# NADH-cytochrome b5 reductase 1 (CYB5R1), Bos taurus [Q3MHW9]

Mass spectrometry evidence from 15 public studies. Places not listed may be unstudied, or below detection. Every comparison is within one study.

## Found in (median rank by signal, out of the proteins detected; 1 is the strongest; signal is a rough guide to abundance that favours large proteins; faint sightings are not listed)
- sperm — #83 of 1700 (3 studies, 81 to 95)
- embryo — #360 of 1700 (1 study)
- 8-12 cell embryo — #490 of 1600 (1 study)
- 4-6 cell embryo — #510 of 1600 (1 study)
- skeletal muscle — #470 of 940 (1 study)
- soft palate epithelial cells (Bos taurus with Foot-and-mouth disease virus) — #820 of 2400 (1 study)
- arcuate nucleus — #1200 of 4300 (1 study)
- anterior pituitary — #1100 of 3800 (1 study)
- myoblasts — #1300 of 4800 (1 study)
- kidney — #1600 of 5200 (1 study)
- granulosa cells — #1600 of 4100 (1 study)
- blastocyst — #1300 of 2200 (2 studies, 1200 to 1300)

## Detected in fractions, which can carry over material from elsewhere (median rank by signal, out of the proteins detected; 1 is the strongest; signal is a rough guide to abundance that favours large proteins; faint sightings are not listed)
- heart, mitochondria — #820 of 3500 (1 study)

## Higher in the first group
- pregnancy month >7 vs month 1-2, in corpus luteum of German Fleckvieh dairy cows: 2-fold (n=8)
- conventional differentiation medium vs undifferentiated myoblasts in myoblast medium, in primary bovine myoblast lines derived from skeletal muscle and expanded in culture: 2-fold (n=2)